ATP synthase subunit (ATP5MG), Sus scrofa

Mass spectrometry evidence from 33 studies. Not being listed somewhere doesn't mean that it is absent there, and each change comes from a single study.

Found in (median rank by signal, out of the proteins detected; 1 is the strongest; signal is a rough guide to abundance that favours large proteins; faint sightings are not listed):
stomach fundus — rank 79 of 2400 (1 study)
distal colon — rank 100 of 3200 (1 study)
pancreatic ductal organoids — rank 180 of 8300 (1 study)
heart — rank 100 of 2400 (1 study)
heart left ventricle — rank 110 of 2400 (2 studies, 78 to 140)
cecum — rank 140 of 3500 (1 study)
stomach pylorus — rank 150 of 3000 (1 study)
ileum — rank 160 of 3300 (1 study)
jejunum — rank 170 of 3500 (1 study)
duodenum — rank 180 of 3500 (1 study)
liver — rank 240 of 5600 (1 study)
proximal colon — rank 190 of 3500 (1 study)
sperm — rank 180 of 1700 (1 study)
caudate nucleus — rank 320 of 5100 (1 study)
glomerulus — rank 170 of 1400 (1 study)
lung — rank 320 of 4600 (1 study)
cerebral cortex — rank 390 of 4600 (1 study)
lung — rank 400 of 4200 (2 studies, 170 to 630)
anterior pituitary cells — rank 500 of 6400 (1 study)
skeletal muscle — rank 280 of 1900 (2 studies, 240 to 320)
heart — rank 270 of 1400 (1 study)
oocytes — rank 340 of 1700 (1 study)
granulosa cells — rank 470 of 3100 (1 study)
vocal fold — rank 340 of 1600 (1 study)
sperm — rank 350 of 1500 (2 studies, 170 to 540)
pancreas — rank 750 of 6500 (2 studies, 420 to 1100)
breast — rank 500 of 2200 (1 study)
kidney — rank 670 of 3300 (1 study)
pituitary gland — rank 1100 of 6400 (1 study)
lung lower lobe — rank 810 of 3200 (1 study)
jejunum — rank 540 of 1300 (1 study)
airway leukocytes — rank 780 of 2400 (1 study)
lung upper lobe — rank 880 of 2900 (1 study)
fermented sausage (Sus scrofa with Lactococcus lactis) — rank 720 of 1900 (1 study)
jejunum (Sus scrofa domesticus with Porcine epidemic diarrhea virus) — rank 600 of 1300 (1 study)
skeletal muscle — rank 510 of 780 (1 study)
endometrium — rank 1800 of 5100 (1 study)
artery — rank 1300 of 2100 (1 study)

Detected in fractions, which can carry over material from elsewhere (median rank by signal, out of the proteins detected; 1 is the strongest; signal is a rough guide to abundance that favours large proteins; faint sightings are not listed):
stomach, extracellular matrix — rank 54 of 560 (1 study)
gastric parietal cells, stimulation-associated vesicles — rank 190 of 2400 (1 study)
gastric parietal cells, tubulovesicles — rank 220 of 2400 (1 study)
small intestine, extracellular matrix — rank 200 of 700 (1 study)
liver, microsomes — rank 400 of 1800 (1 study)